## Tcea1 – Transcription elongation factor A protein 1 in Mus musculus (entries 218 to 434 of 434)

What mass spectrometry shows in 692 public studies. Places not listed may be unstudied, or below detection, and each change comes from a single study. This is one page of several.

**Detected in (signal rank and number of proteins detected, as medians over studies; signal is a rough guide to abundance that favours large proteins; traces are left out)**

* brain endothelial cells  rank 1600 of 4300 (5 studies, 1200 to 2000)
* thalamus  rank 2200 of 8800 (1 study)
* ileum  rank 1500 of 3800 (2 studies, 1100 to 1900)
* dentate gyrus  rank 1500 of 3800 (2 studies, 1300 to 1700)
* distal colon  rank 1900 of 6000 (1 study)
* frontal cortex  rank 1800 of 5400 (2 studies, 1700 to 1900)
* mesangial cells  rank 1400 of 3500 (1 study)
* nucleus accumbens  rank 1800 of 5400 (1 study)
* gonadal adipose tissue  rank 2000 of 6400 (1 study)
* type II pneumocytes  rank 1000 of 1600 (1 study)
* proximal colon  rank 1900 of 5900 (1 study)
* intestinal epithelial cells  rank 2200 of 7300 (1 study)
* hippocampal CA pyramidal cell layer  rank 1600 of 3800 (1 study)
* spinal cord macrophages  rank 2300 of 8400 (1 study)
* colon  rank 1600 of 3700 (10 studies, middle half 1300 to 1700)
* cortical thymic epithelial cells  rank 1400 of 2900 (1 study)
* tendon  rank 1500 of 3600 (1 study)
* subcutaneous white adipose tissue  rank 2000 of 6100 (3 studies, 1900 to 2200)
* striatum  rank 1900 of 5700 (7 studies, 980 to 3200)
* liver  rank 1900 of 5200 (70 studies, middle half 1400 to 2300)
* reprogrammed hepatocytes  rank 1600 of 3800 (1 study)
* aorta  rank 1700 of 4400 (3 studies, 1600 to 2600)
* round spermatids  rank 2100 of 6100 (2 studies, 1900 to 2200)
* osteoclasts  rank 1600 of 3400 (1 study)
* EpH4 cells  rank 1100 of 1800 (1 study)
* hippocampal neurons  rank 2300 of 7300 (2 studies, 1900 to 2600)
* brain  rank 1900 of 5000 (40 studies, middle half 1600 to 2300)
* muscle  rank 1600 of 3500 (2 studies, 1100 to 2000)
* kidney  rank 2000 of 5500 (20 studies, middle half 1500 to 2300)
* alveolar macrophages  rank 1700 of 4000 (1 study)
* MIN6 cells  rank 2500 of 8300 (1 study)
* colon epithelium (Mus musculus with Citrobacter rodentium)  rank 2200 of 6300 (1 study)
* oocytes  rank 1600 of 3600 (5 studies, 520 to 2500)
* submandibular gland  rank 1700 of 3900 (1 study)
* brown adipose tissue  rank 2000 of 5300 (6 studies, 1300 to 2300)
* brainstem  rank 1900 of 5000 (2 studies, 1600 to 2300)
* cecum  rank 1800 of 4200 (1 study)
* prostate  rank 1500 of 3100 (2 studies, 1500 to 1600)
* hepatocytes  rank 1800 of 3900 (5 studies, 380 to 3600)
* Y1 cells  rank 1700 of 3400 (1 study)
* muscle-tendon junction  rank 1700 of 3400 (1 study)
* astrocytes  rank 2400 of 6800 (2 studies, 2000 to 2800)
* skin  rank 1500 of 2700 (3 studies, 1400 to 1600)
* cortex  rank 2200 of 5400 (2 studies, 1600 to 2700)
* lung tumor  rank 2200 of 5500 (1 study)
* heart  rank 2000 of 4500 (20 studies, middle half 1800 to 2700)
* N9 microglia  rank 2300 of 6300 (1 study)
* colon (Mus musculus with Citrobacter rodentium)  rank 2100 of 4700 (1 study)
* spinal cord  rank 2200 of 5300 (2 studies, 2100 to 2400)
* right atrium  rank 2300 of 5500 (2 studies)
* cerebral cortex  rank 2300 of 5600 (12 studies, middle half 1700 to 2800)
* hypothalamus  rank 2500 of 6200 (6 studies, 1300 to 2900)
* hippocampus  rank 2200 of 4900 (30 studies, middle half 1800 to 2400)
* kidney (Mus musculus with Mouse kidney parvovirus)  rank 1400 of 2100 (1 study)
* liver endothelial cells  rank 2000 of 4100 (1 study)
* intestinal crypts  rank 2000 of 4100 (1 study)
* lens fiber cells  rank 1600 of 2400 (1 study)
* skeletal muscle  rank 2200 of 4600 (5 studies, 1300 to 3500)
* left atrium  rank 2300 of 5300 (2 studies, 2300 to 2400)
* corpus callosum  rank 2300 of 5100 (2 studies, 2000 to 2600)
* circle of Willis  rank 2100 of 4000 (1 study)
* back skin  rank 2000 of 3600 (1 study)
* cortical astrocytes  rank 2700 of 6500 (1 study)
* adipose tissue  rank 2800 of 6500 (1 study)
* full-grown oocytes  rank 1900 of 3200 (2 studies, 1200 to 2600)
* pericytes  rank 2400 of 5000 (1 study)
* cerebrospinal fluid  rank 1800 of 2800 (1 study)
* cultured hippocampal neurons  rank 2300 of 4400 (1 study)
* ventral tegmental area  rank 2000 of 3200 (1 study)
* kidney tubules  rank 2800 of 6100 (2 studies, 1900 to 3700)
* gonadal white adipocytes  rank 3100 of 7600 (1 study)
* C2C12 myotubes  rank 2200 of 3800 (3 studies, 1100 to 3000)
* heart left ventricle  rank 2500 of 4700 (2 studies, 2300 to 2700)
* gastrocnemius muscle  rank 2300 of 4000 (2 studies, 1400 to 3200)
* left ventricle  rank 2600 of 4900 (3 studies, 2600 to 2700)
* soleus muscle  rank 2700 of 4900 (4 studies, 2100 to 3300)
* epididymal white adipose tissue  rank 2900 of 5500 (4 studies, 1700 to 3100)
* cardiomyocytes  rank 3000 of 5800 (2 studies, 2800 to 3300)
* cortico-hippocampal neurons  rank 2500 of 3800 (1 study)
* quadriceps muscle  rank 2800 of 4700 (2 studies, 2600 to 2900)
* hippocampal graft (Homo sapiens with Mus musculus)  rank 3600 of 7600 (1 study)
* right ventricle  rank 3000 of 4900 (3 studies, 2500 to 3000)

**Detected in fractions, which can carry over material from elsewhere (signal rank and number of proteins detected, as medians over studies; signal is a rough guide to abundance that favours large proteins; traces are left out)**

* early differentiated embryonic stem cells, chromatin  rank 210 of 4200 (1 study)
* blood plasma, extracellular vesicles  rank 150 of 1500 (1 study)
* embryonic stem cells, chromatin  rank 240 of 3400 (4 studies, 240 to 300)
* retina outer nuclear layer, outer nuclear layer  rank 280 of 3200 (1 study)
* embryonic stem cells, nuclear extract  rank 310 of 3200 (2 studies, 200 to 420)
* embryonic stem cells, nucleus  rank 350 of 4200 (3 studies, 280 to 680)
* epiblast stem cells, chromatin  rank 370 of 4000 (1 study)
* bone marrow, cytoplasm  rank 640 of 7300 (1 study)
* embryonic stem cells, cytosol  rank 440 of 3300 (1 study)
* bone marrow neutrophils, neutrophil extracellular traps  rank 550 of 4600 (1 study)
* MH-S cells, extracellular vesicles  rank 550 of 4300 (1 study)
* hepatic stellate cells, cytosol  rank 530 of 3100 (1 study)
* stem cells, chromatin  rank 620 of 4300 (1 study)
* iKras PDAC cells, OOPS organic phase  rank 520 of 2600 (1 study)
* embryonic fibroblasts, chromatin gradient fraction 4  rank 440 of 1900 (1 study)
* C2C12 cells, cytoplasm  rank 850 of 6900 (1 study)
* bone marrow, membranes  rank 950 of 8500 (1 study)
* bone marrow neutrophils, neutrophil extracellular traps (Mus musculus with SFTS virus)  rank 690 of 4200 (1 study)
* small intestinal epithelial cells, cytosol  rank 760 of 4900 (1 study)
* frontal cortex, synaptosomes  rank 590 of 3000 (1 study)
* pancreatic cancer cells, culture medium  rank 590 of 2800 (1 study)
* cancer-associated fibroblasts, culture medium  rank 670 of 3400 (1 study)
* striatum, synaptic membranes  rank 650 of 3000 (1 study)
* cortical cultures, culture medium  rank 600 of 2500 (1 study)
* cortical cultures, culture medium (Mus musculus with Human alphaherpesvirus 1)  rank 630 of 2600 (1 study)
* retina photoreceptor segments, photoreceptor segments  rank 700 of 3000 (1 study)
* brain microvessels, microvascular fragments  rank 1400 of 9100 (1 study)
* pancreas, soluble fraction  rank 1100 of 4000 (1 study)
* cerebral cortex, cytosol  rank 2000 of 8200 (1 study)
* hippocampus, cytosol  rank 2000 of 7800 (1 study)

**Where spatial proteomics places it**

* nucleus  kidney, liver
* cytosol (UniProt gives nucleus)  RAW264.7 cells

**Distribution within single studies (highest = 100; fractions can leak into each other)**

* glomerular endothelial cells 100, mesangial cells 54, podocytes 40
* spleen 100, thymus 72, lung 2
* microglia 100, BV-2 cells 24, cultured microglia 15
* small intestine 100, kidney 85, liver 79, bone marrow 78, down to skeletal muscle 28
* cerebellum 100, septum 58, olfactory bulb 57, tectum 45, down to frontal cortex 38

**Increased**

* trametinib plus nintedanib (3 days) vs untreated [secreted proteins in concentrated culture supernatant of mouse 9091 pancreatic cancer cells]: 2.7× (n=3)
* trametinib plus nintedanib (7 days) vs untreated [secreted proteins in concentrated culture supernatant of mouse 9091 pancreatic cancer cells]: 3.2× (n=3)
* blastocyst vs full-grown oocyte [blastocysts from C57BL/6J female x PWK/PhJ male mice, cultured in vitro from 8-cell embryos vs full-grown oocytes of C57BL/6J female mice]: 4.1× (n=2)
* sorafenib vs DMSO [C2C12 mouse myotubes]: 1.9× (n=3)
* CCl4 vs olive oil control [liver of male C57BL/6 mice]: 1.3× (n=3)
* liver-specific Lonp1 knockout vs wild type [liver of mice]: 1.9× (n=3)
* alectinib vs DMSO [mouse lung tumor-derived cells expressing Eml4-Alk variant 1]: 2.2× (n=4)
* 4F mini-oocytes (day 21) vs in vivo fully grown oocytes [oocyte-like cells (mini-oocytes) induced in culture from mouse embryonic stem cells vs fully grown oocytes collected from ovaries of mice]: 3.3× (n=3)
* 8F mini-oocytes (day 21) vs in vivo fully grown oocytes [oocyte-like cells (mini-oocytes) induced in culture from mouse embryonic stem cells vs fully grown oocytes collected from ovaries of mice]: 3.4× (n=3)
* postnatal day 5 vs day 2 [oocytes isolated from mouse ovaries]: 1.7× (n=6)
* Pkp2 conditional knockout vs control [right ventricle of mice]: 1.4× (n=5)
* high-fat diet, L-NAME and chronic hypoxia vs standard chow diet [right ventricle of adult mice]: 1.5× (n=4)
* smooth muscle-specific LRP1 knockout vs wild type [superior mesenteric artery of 14-week-old mice]: 2.2× (n=4)

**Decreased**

* LPS + IL-4 stimulation vs naive [primary B cells from mouse lymph nodes, activated in culture]: 1.8× (n=3)
* activated vs naive [primary B cells from mouse lymph nodes]: 1.5× (n=3)
* LPS and IL-4 (24 h) vs naive [CD19+ B cells sorted from lymph nodes of adult C57BL/6 mice]: 1.6× (n=3)
* anti-CD40 + IL-4 (40 h) vs naive [B cells purified from lymph nodes of adult C57BL/6 mice]: 2.4× (n=3)
* anti-IgM (40 h) vs naive [B cells purified from lymph nodes of adult C57BL/6 mice]: 1.9× (n=3)
* anti-IgM + anti-CD40 (40 h) vs naive [B cells purified from lymph nodes of adult C57BL/6 mice]: 2× (n=3)
* anti-IgM + anti-CD40 + IL-4 (40 h) vs naive [B cells purified from lymph nodes of adult C57BL/6 mice]: 2.2× (n=3)
* anti-IgM + IL-4 (40 h) vs naive [B cells purified from lymph nodes of adult C57BL/6 mice]: 2.2× (n=3)
* mTOR inhibitor (5 days) vs normal E4.5 [single pre-implantation mouse embryos]: 2× (n=4)
* Pex2 knockout vs control [brainstem of 10-day-old mice]: 1.5× (n=5)
* 12 weeks high-fat diet vs chow diet, in wild type [brown adipose tissue of mice]: 1.3× (n=4)
* wild-type C. rodentium-attached cells (6 dpi) vs uninfected [EpCAM+ colonic epithelial cells sorted from distal colon of C57BL/6 mice]: 2.2× (n=3)
* CRM12 C. rodentium-attached cells (6 dpi) vs uninfected [EpCAM+ colonic epithelial cells sorted from distal colon of C57BL/6 mice]: 2.1× (n=3)
* C. rodentium-attached vs non-attached cells, wild-type infection at 6 dpi [EpCAM+ colonic epithelial cells sorted from distal colon of C57BL/6 mice]: 1.7× (n=3)
* C. rodentium-attached vs non-attached cells, CRM12 infection at 6 dpi [EpCAM+ colonic epithelial cells sorted from distal colon of C57BL/6 mice]: 1.7× (n=3)
* CYLD-deficient vs wild-type, day 3 of reprogramming [mouse embryonic fibroblasts and early iPSC colonies during reprogramming with Yamanaka factors]: 2.1× (n=3)
* CYLD-deficient vs wild-type, day 4 of reprogramming [mouse embryonic fibroblasts and early iPSC colonies during reprogramming with Yamanaka factors]: 2.2× (n=3)
* 96 h vs 0 h [mouse embryonic stem cell-derived gastruloids]: 1.6× (n=3)
* 120 h vs 0 h [mouse embryonic stem cell-derived gastruloids]: 1.5× (n=3)
* day 4 neutrophils vs day 0 progenitors, control cells [neutrophils differentiated from mouse Hoxb8 cells for 4 days vs mouse Hoxb8 cell-derived progenitors, before differentiation]: 1.9× (n=3)
* differentiated enterocyte-like state (Wnt inhibition with IWP-2) vs crypt-like state (Wnt stimulation with CHIR99021) [mini-gut organoids grown from mouse Lgr5+ intestinal stem cells in Matrigel]: 1.6× (n=3)
* differentiated (Wnt inhibition, IWP-2) vs crypt-like (Wnt stimulation, CHIR99021) [mini-gut organoids grown in Matrigel from mouse Lgr5+ intestinal stem cells]: 1.6× (n=3)
* postnatal day 1 vs embryonic day 15.5, wild type [whole lenses of postnatal day 1 C57BL/6J mice vs whole lenses of embryonic day 15.5 C57BL/6J mice]: 1.3× (n=3)
* NPLC0393 vs no NPLC0393, both with CCl4 [liver of male C57BL/6 mice]: 1.3× (n=3)
* 32 °C vs 37 °C, both in 350 mOsm/l medium [quiescent primary lung fibroblasts from mice, grown to confluence in culture]: 1.4× (n=2)
* osmotic stress (sucrose 450 mosm/L, 24 h) vs control medium, both mock transfected [mouse embryonic fibroblast (MEF) cells]: 1.7× (n=5)
* osmotic stress (sucrose 450 mosm/L, 24 h) vs control medium, both Bpgm knockdown [mouse embryonic fibroblast (MEF) cells]: 1.9× (n=5)
* Cln3Δex7/8 homozygous vs control, at 12 months of age [acutely isolated (CD11b MACS) microglia from mice]: 1.5× (n=4)
* postnatal day 15 vs day 10 [oocytes isolated from mouse ovaries]: 2× (n=6)
* postnatal day 21 vs day 15 [oocytes isolated from mouse ovaries]: 1.6× (n=6)
* 24 h 2D culture of primary hepatocytes vs whole liver [primary hepatocytes isolated from liver of adult male C57BL/6NTac mice and 2D-cultured vs liver of adult male C57BL/6NTac mice]: 3.4× (n=8)
* rd10 retinal degeneration vs wild type [retinas of young adult C57BL/6J mice raised in the dark until P28 then in cyclic light]: 1.6× (n=6)

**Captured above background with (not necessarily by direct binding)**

* anti-EZH2 pull-down vs IgG control [immunoprecipitates from the cytoplasmic fraction of mouse B16 melanoma cells]: quantified only in EZH2 IP (n=3)
* doxycycline-induced V2 complementation vs no doxycycline [BiCAP GFP-trap pull-downs of FAM134B1-Venus fragment complexes from C2C12 myotubes]: 4.8× (n=4)
* FAM134B1/FAM134B2 complex pull-down vs uninduced control [BiCAP GFP-trap pull-downs of FAM134B1-Venus fragment complexes from C2C12 myotubes]: 4.3× (n=4)
* anti-GR pull-down vs IgG pull-down, in wild-type cells [anti-GR ChIP pull-downs from mouse embryonic fibroblasts]: 2.8× (n=3)
* EdU pulse vs DMSO control, harvested immediately [streptavidin pull-downs of EdU-labelled DNA-bound proteins from murine polyomavirus-infected C57 mouse embryonic fibroblasts]: 4.6× (n=5)
* EdU pulse-chase (2 h) vs DMSO control with 2 h chase [streptavidin pull-downs of EdU-labelled DNA-bound proteins from murine polyomavirus-infected C57 mouse embryonic fibroblasts]: 4× (n=5)
* FLAG-Eif4a2 isoform 1 pull-down vs empty FLAG vector [anti-FLAG pull-downs from Eif4a2-knockout mouse embryonic stem cells]: 20× (n=3)
* Morc3-3xFLAG pull-down vs untagged control pull-down [anti-FLAG pull-downs from crosslinked chromatin of mouse embryonic stem cells]: quantified only in Morc3-FLAG (n=3)
* anti-RNAPII pull-down vs IgG control, DMSO-treated cells [immunoprecipitates from mouse DPY30-mAID embryonic stem cells]: 30× (n=3)
* anti-RNAPII pull-down vs IgG control, auxin-treated cells (8 h) [immunoprecipitates from mouse DPY30-mAID embryonic stem cells]: 19× (n=3)
* ADNP2-Avi-3xFLAG pull-down vs untagged control [streptavidin pull-downs from mouse embryonic stem cells]: quantified only in ADNP2 bait (n=3)
* anti-ARGLU1 pull-down vs IgG, both vehicle-treated [RIME antibody pull-downs from mouse Neuro-2a cells]: 9.9× (n=2)
* APEX2-CCNF biotinylation with biotin-phenol vs without biotin-phenol [streptavidin pull-downs from mouse N2a cells stably expressing myc-APEX2-CCNF]: quantified only in with biotin-phenol (n=3)
* MCM2-TurboID pull-down vs control [streptavidin pull-downs of biotinylated proteins from S-phase synchronized mouse NIH3T3 cells]: 5.3× (n=2)
* POLE3-TurboID pull-down vs control [streptavidin pull-downs of biotinylated proteins from S-phase synchronized mouse NIH3T3 cells]: 6× (n=2)

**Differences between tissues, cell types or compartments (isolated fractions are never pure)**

* MoVes vs large EVs [extracellular vesicles from mouse 4T1 breast cancer cells]: 2.2× lower (n=3)
* cerebellum vs frontal cortex [Mus musculus]: 2.3× higher (n=8)
* dentate gyrus granule cells vs CA pyramidal cells [Mus musculus]: 1.8× higher (n=2)
* dorsal spinal cord vs dorsal root ganglia [Mus musculus]: 1.5× lower (n=6)
* pericentric heterochromatin vs whole nuclei, liver [Mus musculus liver]: quantified only in liver nuclei (n=3)
* mesangial cells vs endothelial cells [Mus musculus]: 1.9× lower (n=5)
* nucleus vs cytosol [mouse neural stem cells]: 1.8× lower (n=4)
* podocytes vs endothelial cells [Mus musculus]: 2.5× lower (n=5)
* outer nuclear layer vs photoreceptor segments, in control mice [Mus musculus]: 2.9× higher (n=6)
* exosomes vs parental cell lysate [Mus musculus T-cell blasts]: 2.3× lower (n=3)
* thymus vs spleen [Mus musculus]: 1.6× lower (n=3)

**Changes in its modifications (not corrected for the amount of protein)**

* S100 phosphorylation (P10711): chronic insulin vs untreated, both insulin-stimulated [mouse 3T3-L1 adipocytes differentiated in culture]: 1.7× higher (n=4)
* S100 phosphorylation (P10711): TNF vs untreated, both insulin-stimulated [mouse 3T3-L1 adipocytes differentiated in culture]: 1.5× higher (n=4)
* S135 phosphorylation (P10711): dexamethasone vs untreated, both insulin-stimulated [mouse 3T3-L1 adipocytes differentiated in culture]: 2.4× higher (n=4)
* S135 phosphorylation (P10711): antimycin A vs untreated, both insulin-stimulated [mouse 3T3-L1 adipocytes differentiated in culture]: 7.1× higher (n=4)
* S135 phosphorylation (P10711): dexamethasone vs untreated, both unstimulated [mouse 3T3-L1 adipocytes differentiated in culture]: 3.3× higher (n=4)
* S135 phosphorylation (P10711): antimycin A vs untreated, both unstimulated [mouse 3T3-L1 adipocytes differentiated in culture]: 9.5× higher (n=4)
* S135 phosphorylation (P10711): HBSS starvation (1 h) vs fed DMEM, in ULK1-re-expressing cells [ULK1/ULK2 double knockout mouse embryonic fibroblasts]: 2.6× higher (n=5)
* S135 phosphorylation (P10711): etoposide (0.5 µM, 4 h) vs untreated [mouse embryonic stem cells grown in SILAC medium]: 3.3× higher (n=2)
* S196 phosphorylation (P10711): pilocarpine-induced status epilepticus vs mock treatment, both 24 h after, diazepam given to both [hippocampus of adult male C57BL/6N mice]: 1.4× lower (n=4)
* S81 phosphorylation (P10711): high KCl (56 mM, 5 min) vs low KCl (5.6 mM, 5 min) [cultured hippocampal neurons from mouse embryos (DIV21)]: 2.4× higher (n=4)
* S81 phosphorylation (P10711): pilocarpine-induced status epilepticus vs mock treatment, both 4 h after, diazepam given to both [hippocampus of adult male C57BL/6N mice]: 1.7× lower (n=4)
* S96 phosphorylation (P10711): BCNU and auranofin (2 h) vs untreated, both stimulated with insulin [3T3-L1 adipocytes differentiated in culture from fibroblasts]: 3.5× higher (n=4)
* S96 phosphorylation (P10711): insulin stimulation vs no insulin, both untreated [3T3-L1 adipocytes differentiated in culture from fibroblasts]: 12× lower (n=4)
* S96 phosphorylation (P10711): insulin (100 nM, 10 min) vs no insulin, in control cells [mouse 3T3-L1 adipocytes differentiated in culture]: 11× lower (n=6)
* S96 phosphorylation (P10711): insulin (100 nM, 10 min) vs no insulin, in chronic insulin-treated cells [mouse 3T3-L1 adipocytes differentiated in culture]: 4.2× lower (n=4)
* S96 phosphorylation (P10711): insulin (100 nM, 10 min) vs no insulin, in dexamethasone-treated cells [mouse 3T3-L1 adipocytes differentiated in culture]: 4.9× lower (n=4)
* S96 phosphorylation (P10711): insulin (100 nM, 10 min) vs no insulin, in TNF-treated cells [mouse 3T3-L1 adipocytes differentiated in culture]: 8.2× lower (n=4); this study has 5 more such comparisons
* S96 phosphorylation (P10711): ruxolitinib and EPO vs EPO alone, wild-type JAK2 [mouse Ba/F3 pro-B cells expressing JAK2]: 1.6× higher (n=4)
* S96 phosphorylation (P10711): quizartinib (24 h) vs untreated [mouse Ba/F3 cells expressing FLT3-ITD with the insertion in the juxtamembrane domain]: 3.1× higher (n=4)
* S96 phosphorylation (P10711): HBSS starvation (1 h) vs fed DMEM, in ULK1-re-expressing cells [ULK1/ULK2 double knockout mouse embryonic fibroblasts]: 2.5× higher (n=5)
* S96 phosphorylation (P10711): pilocarpine-induced status epilepticus vs mock treatment, both 4 h after, diazepam given to both [hippocampus of adult male C57BL/6N mice]: 1.7× lower (n=4)
* S97 phosphorylation (P10711): insulin (100 nM, 10 min) vs no insulin, in control cells [mouse 3T3-L1 adipocytes differentiated in culture]: 9.1× lower (n=6)
* S97 phosphorylation (P10711): insulin (100 nM, 10 min) vs no insulin, in TNF-treated cells [mouse 3T3-L1 adipocytes differentiated in culture]: 8.8× lower (n=4)
* S97 phosphorylation (P10711): insulin (100 nM, 10 min) vs no insulin, in MPQ-treated cells [mouse 3T3-L1 adipocytes differentiated in culture]: 10× lower (n=4)
* S97 phosphorylation (P10711): insulin (100 nM, 10 min) vs no insulin, in antimycin A-treated cells [mouse 3T3-L1 adipocytes differentiated in culture]: 4.9× lower (n=4); this study has 2 more such comparisons
* S97 phosphorylation (UID112781): 1 Gy X-rays vs unirradiated, 0.5 h after irradiation [mouse IB10 embryonic stem cells]: 1.7× higher (n=6)
* Y126 phosphotyrosine (P10711): Fgfr2 lacking exon 18 vs full-length Fgfr2 [mouse NMuMG mammary epithelial cells stably expressing the indicated construct]: 2.2× lower (n=3)